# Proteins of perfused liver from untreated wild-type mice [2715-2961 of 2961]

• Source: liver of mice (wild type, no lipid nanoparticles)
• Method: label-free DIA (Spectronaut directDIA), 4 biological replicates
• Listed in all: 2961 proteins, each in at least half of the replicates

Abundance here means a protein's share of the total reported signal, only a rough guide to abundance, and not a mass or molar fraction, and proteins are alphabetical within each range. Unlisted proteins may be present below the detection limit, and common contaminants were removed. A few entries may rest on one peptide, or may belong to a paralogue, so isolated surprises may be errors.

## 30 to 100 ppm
Symbol	Protein id	Name
Abcc3	B2RX12	ATP-binding cassette sub-family C member 3
Coq4	Q8BGB8	Ubiquinone biosynthesis protein COQ4 homolog, mitochondrial
Eif1a	Q60872	Eukaryotic translation initiation factor 1A
Epb41l5/Epb41l4b	Q8BGS1	Band 4.1-like protein 5
Fam114a2	Q8VE88	Protein FAM114A2
Gbp3	Q61107	Guanylate-binding protein 3
Golga5	Q9QYE6	Golgin subfamily A member 5
Mrpl47	Q8K2Y7	Large ribosomal subunit protein uL29m
Nelfb	Q8C4Y3	Negative elongation factor B
Nlrx1	Q3TL44	NLR family member X1
Orm2	P07361	Alpha-1-acid glycoprotein 2
Phf5a	P83870	PHD finger-like domain-containing protein 5A
Plscr1	Q9JJ00	Phospholipid scramblase 1
Ppp4r2	Q0VGB7	Serine/threonine-protein phosphatase 4 regulatory subunit 2
Rraga	Q80X95	Ras-related GTP-binding protein A
Rusf1	Q91W34	RUS family member 1
Tap2	P36371	Antigen peptide transporter 2
Tex2	Q6ZPJ0	Testis-expressed protein 2
Timmdc1	Q8BUY5	Complex I assembly factor TIMMDC1, mitochondrial
Tjp2	Q9Z0U1	Tight junction protein 2

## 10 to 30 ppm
Symbol	Protein id	Name
A2m	Q6GQT1	Alpha-2-macroglobulin-P
Aagab	Q8R2R3	Alpha- and gamma-adaptin-binding protein p34
Aasdhppt	Q9CQF6	L-aminoadipate-semialdehyde dehydrogenase-phosphopantetheinyl transferase
Adck5	Q80V03	Uncharacterized aarF domain-containing protein kinase 5
Afdn	Q9QZQ1	Afadin
Akt1s1	Q9D1F4	Proline-rich AKT1 substrate 1
Apoa5	Q8C7G5	Apolipoprotein A-V
Arf2	Q8BSL7	ADP-ribosylation factor 2
Arfgef2	A2A5R2	Brefeldin A-inhibited guanine nucleotide-exchange protein 2
Atg16l1	Q8C0J2	Autophagy-related protein 16-1
Atp6v0c	P63082	V-type proton ATPase 16 kDa proteolipid subunit c
Atp6v1d	P57746	V-type proton ATPase subunit D
Atxn2l	Q7TQH0	Ataxin-2-like protein
Bcl2l1	Q64373	Bcl-2-like protein 1
Bst2	Q8R2Q8	Bone marrow stromal antigen 2
C8a	Q8K182	Complement component C8 alpha chain
Cd302	Q9DCG2	CD302 antigen
Cdk9	Q99J95	Cyclin-dependent kinase 9
Cdkn2aip	Q8BI72	CDKN2A-interacting protein
Cgn	P59242	Cingulin
Chd4	Q6PDQ2	Chromodomain-helicase-DNA-binding protein 4
Chtop	Q9CY57	Chromatin target of PRMT1 protein
Ciapin1	Q8WTY4	Anamorsin
Cnih1	O35372	Protein cornichon homolog 1
Commd9	Q8K2Q0	COMM domain-containing protein 9
Cox15	Q8BJ03	Heme A synthase COX15
Cstf2	Q8BIQ5	Cleavage stimulation factor subunit 2
Cstf3	Q99LI7	Cleavage stimulation factor subunit 3
Cyb5d2	Q5SSH8	Neuferricin
Dctn5	Q9QZB9	Dynactin subunit 5
Ddah2	Q99LD8	Putative hydrolase DDAH2
Deptor	Q570Y9	DEP domain-containing mTOR-interacting protein
Dhx58	Q99J87	ATP-dependent RNA helicase DHX58
Dmd	P11531	Dystrophin
Dnajc22	Q8CHS2	DnaJ homolog subfamily C member 22
Drap1	Q9D6N5	Dr1-associated corepressor
Ears2	Q9CXJ1	Nondiscriminating glutamyl-tRNA synthetase EARS2, mitochondrial
Eftud2	O08810	116 kDa U5 small nuclear ribonucleoprotein component
Eif2b1	Q99LC8	Translation initiation factor eIF2B subunit alpha
Elac2	Q80Y81	Zinc phosphodiesterase ELAC protein 2
Erlec1	Q8VEH8	Endoplasmic reticulum lectin 1
Exoc2	Q9D4H1	Exocyst complex component 2
Fadd	Q61160	FAS-associated death domain protein
Fam91a1	Q3UVG3	Protein FAM91A1
Farp2	Q91VS8	FERM, ARHGEF and pleckstrin domain-containing protein 2
Fbl	P35550	rRNA 2'-O-methyltransferase fibrillarin
Fmr1	P35922	Fragile X messenger ribonucleoprotein 1
Gabarapl1/Gabarap	Q8R3R8	Gamma-aminobutyric acid receptor-associated protein-like 1
Gbp2	Q9Z0E6	Guanylate-binding protein 2
Gnl1	P36916	Guanine nucleotide-binding protein-like 1
Golim4	Q8BXA1	Golgi integral membrane protein 4
Golph3	Q9CRA5	Golgi phosphoprotein 3
Gvin1	Q80SU7	Interferon-induced very large GTPase 1
Hgs	Q99LI8	Hepatocyte growth factor-regulated tyrosine kinase substrate
Hk1	P17710	Hexokinase-1
Hspa13	Q8BM72	Heat shock 70 kDa protein 13
Hspg2	Q05793	Basement membrane-specific heparan sulfate proteoglycan core protein
Ifit1	Q64282	Antiviral innate immune response effector IFIT1
Inf2	Q0GNC1	Inverted formin-2
Ipo4	Q8VI75	Importin-4
Ipo9	Q91YE6	Importin-9
Itgb3	O54890	Integrin beta-3
Kif1a/Kif1b	P33173	Kinesin-like protein KIF1A
Klkb1	P26262	Plasma kallikrein
Kpna4	O35343	Importin subunit alpha-3
Lcn2	P11672	Neutrophil gelatinase-associated lipocalin
Lrrc40	Q9CRC8	Leucine-rich repeat-containing protein 40
Lsm8	Q6ZWM4	U6 snRNA-associated Sm-like protein LSm8
Ly6e	Q64253	Lymphocyte antigen 6E
Lyar	Q08288	Cell growth-regulating nucleolar protein
Macf1	Q9QXZ0	Microtubule-actin cross-linking factor 1, isoforms 1/2/3/4
Mms19	Q9D071	MMS19 nucleotide excision repair protein homolog
Mon2	Q80TL7	Protein MON2 homolog
Mpv17l	Q99MS3	Mpv17-like protein
Mrpl20	Q9CQL4	Large ribosomal subunit protein bL20m
Mrpl28	Q9D1B9	Large ribosomal subunit protein bL28m
Mrps10	Q80ZK0	Small ribosomal subunit protein uS10m
Mrps35	Q8BJZ4	Small ribosomal subunit protein mS35
Mrps6	P58064	Small ribosomal subunit protein bS6m
Mup20	Q5FW60	Major urinary protein 20
Nckap1	P28660	Nck-associated protein 1
Ngef	Q8CHT1	Ephexin-1
Nhp2	Q9CRB2	H/ACA ribonucleoprotein complex subunit 2
Ninj1	O70131	Ninjurin-1
Nop58	Q6DFW4	Nucleolar protein 58
Nr3c1	P06537	Glucocorticoid receptor
Nub1	P54729	NEDD8 ultimate buster 1
Nudt8	Q9CR24	Mitochondrial coenzyme A diphosphatase NUDT8
Nup214	Q80U93	Nuclear pore complex protein Nup214
Oxnad1	Q8VE38	Oxidoreductase NAD-binding domain-containing protein 1
P01786	P01786	Ig heavy chain V region MOPC 47A
Pde2a	Q922S4	cGMP-dependent 3',5'-cyclic phosphodiesterase
Pde3b	Q61409	cGMP-inhibited 3',5'-cyclic phosphodiesterase 3B
Phlda1	Q62392	Pleckstrin homology-like domain family A member 1
Pla2g6	P97819	85/88 kDa calcium-independent phospholipase A2
Plpp1	Q61469	Phospholipid phosphatase 1
Plvap	Q91VC4	Plasmalemma vesicle-associated protein
Prune1	Q8BIW1	Exopolyphosphatase PRUNE1
Psme4	Q5SSW2	Proteasome activator complex subunit 4
Pten	O08586	Phosphatidylinositol 3,4,5-trisphosphate 3-phosphatase and dual-specificity protein phosphatase PTEN
Ptma	P26350	Prothymosin alpha
Ptpn1	P35821	Tyrosine-protein phosphatase non-receptor type 1
Ptprf	A2A8L5	Receptor-type tyrosine-protein phosphatase F
Q9CYI0	Q9CYI0	Protein Njmu-R1
Rab17	P35292	Ras-related protein Rab-17
Rab35	Q6PHN9	Ras-related protein Rab-35
Rab8b	P61028	Ras-related protein Rab-8B
Rapgef4	Q9EQZ6	Rap guanine nucleotide exchange factor 4
Rasip1	Q3U0S6	Ras-interacting protein 1
Rbbp5	Q8BX09	Retinoblastoma-binding protein 5
Rdh13	Q8CEE7	Retinol dehydrogenase 13
Reep5	Q60870	Receptor expression-enhancing protein 5
Relch	Q148V7	RAB11-binding protein RELCH
Rex1bd	Q9CYZ6	Required for excision 1-B domain-containing protein
Rnps1	Q99M28	RNA-binding protein with serine-rich domain 1
Rxra	P28700	Retinoic acid receptor RXR-alpha
S100a11	P50543	Protein S100-A11
S100a9	P31725	Protein S100-A9
Serpina10	Q8R121	Protein Z-dependent protease inhibitor
Serpina1e	Q00898	Alpha-1-antitrypsin 1-5
Shc1	P98083	SHC-transforming protein 1
Slc25a17	O70579	Peroxisomal membrane protein PMP34
Slc35b1	P97858	Solute carrier family 35 member B1
Slc39a1	Q9QZ03	Zinc transporter ZIP1
Slco2b1	Q8BXB6	Solute carrier organic anion transporter family member 2B1
Snx14	Q8BHY8	Sorting nexin-14
Snx24	Q9CRB0	Sorting nexin-24
Sorbs1	Q62417	Sorbin and SH3 domain-containing protein 1
Spart	Q8R1X6	Spartin
Stk26/Stk24/Stk25	Q99JT2	Serine/threonine-protein kinase 26
Strn4	P58404	Striatin-4
Stx18	Q8VDS8	Syntaxin-18
Tapt1	Q4VBD2	Transmembrane anterior posterior transformation protein 1
Tars2	Q3UQ84	Threonine--tRNA ligase, mitochondrial
Thbs1	P35441	Thrombospondin-1
Themis3	Q9CU24	Protein THEMIS3
Timm8b	P62077	Mitochondrial import inner membrane translocase subunit Tim8 B
Tjp1	P39447	Tight junction protein 1
Tmem147	Q9CQG6	BOS complex subunit TMEM147
Tmem41b	Q8K1A5	Transmembrane protein 41B
Tnpo3	Q6P2B1	Transportin-3
Tomm20	Q9DCC8	Mitochondrial import receptor subunit TOM20 homolog
Top2b	Q64511	DNA topoisomerase 2-beta
Tor1aip1	Q921T2	Torsin-1A-interacting protein 1
Tor1b	Q9ER41	Torsin-1B
Trappc5	Q9CQA1	Trafficking protein particle complex subunit 5
Trip12	G5E870	E3 ubiquitin-protein ligase TRIP12
Trnt1	Q8K1J6	CCA tRNA nucleotidyltransferase 1, mitochondrial
Txlna	Q6PAM1	Alpha-taxilin
Uba6	Q8C7R4	Ubiquitin-like modifier-activating enzyme 6
Ublcp1	Q8BGR9	Ubiquitin-like domain-containing CTD phosphatase 1
Upp1	P52624	Uridine phosphorylase 1
Vcpip1	Q8CDG3	Deubiquitinating protein VCPIP1
Vps16	Q920Q4	Vacuolar protein sorting-associated protein 16 homolog
Vps26b	Q8C0E2	Vacuolar protein sorting-associated protein 26B
Vps35l	Q8BWQ6	VPS35 endosomal protein-sorting factor-like
Washc5	Q8C2E7	WASH complex subunit 5
Wdr77	Q99J09	Methylosome protein WDR77
Xpo5	Q924C1	Exportin-5
Yif1a	Q91XB7	Protein YIF1A
Zfyve1	Q810J8	Zinc finger FYVE domain-containing protein 1
Znf598	Q80YR4	E3 ubiquitin-protein ligase ZNF598
Znfx1	Q8R151	NFX1-type zinc finger-containing protein 1
Zyx	Q62523	Zyxin

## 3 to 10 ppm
Gene	Accession	Name
Actr10	Q9QZB7	Actin-related protein 10
B4galnt1	Q09200	Beta-1,4 N-acetylgalactosaminyltransferase 1
Bola3	Q8CEI1	BolA-like protein 3
C9	P06683	Complement component C9
Cavin2	Q63918	Caveolae-associated protein 2
Ccdc43	Q9CR29	Coiled-coil domain-containing protein 43
Cd2ap	Q9JLQ0	CD2-associated protein
Cdv3	Q4VAA2	Protein CDV3
Chm	Q9QXG2	Rab proteins geranylgeranyltransferase component A 1
Clip1	Q922J3	CAP-Gly domain-containing linker protein 1
Csnk1a1	Q8BK63	Casein kinase I isoform alpha
Dkc1	Q9ESX5	H/ACA ribonucleoprotein complex subunit DKC1
Dnajc5	P60904	DnaJ homolog subfamily C member 5
Dtnb	O70585	Dystrobrevin beta
Eif2ak2	Q03963	Interferon-induced, double-stranded RNA-activated protein kinase
Eif4ebp2	P70445	Eukaryotic translation initiation factor 4E-binding protein 2
Eppk1	Q8R0W0	Epiplakin
Ezr	P26040	Ezrin
Gimap8	Q75N62	GTPase IMAP family member 8
Gprin3	Q8BWS5	G protein-regulated inducer of neurite outgrowth 3
Gripap1	Q8VD04	GRIP1-associated protein 1
Habp4	Q9JKS5	Intracellular hyaluronan-binding protein 4
Hectd1	Q69ZR2	E3 ubiquitin-protein ligase HECTD1
Jagn1	Q5XKN4	Protein jagunal homolog 1
Kcmf1	Q80UY2	E3 ubiquitin-protein ligase KCMF1
Ktn1	Q61595	Kinectin
Lims2	Q91XD2	LIM and senescent cell antigen-like-containing domain protein 2
Lmnb2	P21619	Lamin-B2
Mrpl44	Q9CY73	Large ribosomal subunit protein mL44
Mrpl53	Q9D1H8	Large ribosomal subunit protein mL53
Ndufaf4	Q9D1H6	NADH dehydrogenase [ubiquinone] 1 alpha subcomplex assembly factor 4
Numa1	E9Q7G0	Nuclear mitotic apparatus protein 1
Nup155	Q99P88	Nuclear pore complex protein Nup155
Pfdn5	Q9WU28	Prefoldin subunit 5
Pik3r4	Q8VD65	Phosphoinositide 3-kinase regulatory subunit 4
Proc	P33587	Vitamin K-dependent protein C
Prorp	Q8JZY4	Mitochondrial ribonuclease P catalytic subunit
Rnf149	Q3U2C5	E3 ubiquitin-protein ligase RNF149
Rptor	Q8K4Q0	Regulatory-associated protein of mTOR
Saa2	P05367	Serum amyloid A-2 protein
Sart1	Q9Z315	U4/U6.U5 tri-snRNP-associated protein 1
Scyl3	Q9DBQ7	Protein-associating with the carboxyl-terminal domain of ezrin
Sdf2	Q9DCT5	Stromal cell-derived factor 2
Slc25a46	Q9CQS4	Mitochondrial outer membrane protein SLC25A46
Slirp	Q9D8T7	SRA stem-loop-interacting RNA-binding protein, mitochondrial
Stx16	Q8BVI5	Syntaxin-16
Tfrc	Q62351	Transferrin receptor protein 1
Tln2	Q71LX4	Talin-2
Tsc2	Q61037	Tuberin
Vash1	Q8C1W1	Tubulinyl-Tyr carboxypeptidase 1
Washc2	Q6PGL7	WASH complex subunit 2
Xrcc6	P23475	X-ray repair cross-complementing protein 6
Zc3hc1	Q80YV2	Zinc finger C3HC-type protein 1

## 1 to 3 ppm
Gene name	Accession	Name
Cd151	O35566	CD151 antigen
Gmpr2	Q99L27	GMP reductase 2
Klhdc4	Q921I2	Kelch domain-containing protein 4
Msr1	P30204	Macrophage scavenger receptor types I and II
Mtm1	Q9Z2C5	Myotubularin
Pds5a	Q6A026	Sister chromatid cohesion protein PDS5 homolog A
Tgoln1/Tgoln2	Q62313	Trans-Golgi network integral membrane protein 1

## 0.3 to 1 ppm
Gene name	Accession	Protein
Cnot9	Q9JKY0	CCR4-NOT transcription complex subunit 9
Itpr2	Q9Z329	Inositol 1,4,5-trisphosphate-gated calcium channel ITPR2
Tmem176a	Q9DCS1	Transmembrane protein 176A